## Vacuolar protein sorting-associated protein 35 (VPS35) in Macaca mulatta

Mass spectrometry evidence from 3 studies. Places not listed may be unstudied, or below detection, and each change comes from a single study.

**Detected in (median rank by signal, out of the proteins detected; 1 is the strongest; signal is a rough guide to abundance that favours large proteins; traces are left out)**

* superior temporal gyrus  no. 470 of 6000 (1 study)
* frontal pole  no. 540 of 6000 (1 study)
* lung  no. 550 of 6200 (1 study)
* hippocampus  no. 560 of 5800 (1 study)
* supramarginal gyrus  no. 580 of 6200 (1 study)
* ileocecum  no. 560 of 5300 (1 study)
* aortic arch  no. 540 of 4800 (1 study)
* cecum  no. 650 of 6500 (1 study)
* hypothalamus  no. 660 of 6100 (1 study)
* stomach  no. 720 of 6600 (1 study)
* uterus  no. 650 of 4800 (1 study)
* adrenal gland  no. 800 of 7100 (1 study)
* duodenum  no. 740 of 5900 (1 study)
* kidney  no. 770 of 5900 (1 study)
* ovary  no. 670 of 4400 (1 study)
* skin of back  no. 750 of 5300 (1 study)
* carotid artery  no. 700 of 4500 (1 study)
* pituitary gland  no. 910 of 7200 (1 study)
* spleen  no. 860 of 6400 (1 study)
* fallopian tube  no. 900 of 6400 (1 study)
* femoral artery  no. 680 of 3500 (1 study)
* thymus  no. 960 of 6800 (1 study)
* heart  no. 750 of 3300 (1 study)
* entorhinal cortex  no. 480 of 1300 (1 study)
* thyroid gland  no. 980 of 5000 (1 study)
* primary visual cortex  no. 490 of 1200 (1 study)
* pancreas  no. 1100 of 5300 (1 study)
* facial skin  no. 850 of 3400 (1 study)
* femoral vein  no. 1000 of 3300 (1 study)
* dorsolateral prefrontal cortex  no. 640 of 1100 (1 study)
* liver  no. 1700 of 4900 (1 study)
* skeletal muscle  no. 1300 of 2000 (1 study)

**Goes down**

* albumin-depleted amniotic fluid from pregnant rhesus macaques; gestation day 135 vs day 110: 1.6x (n=7)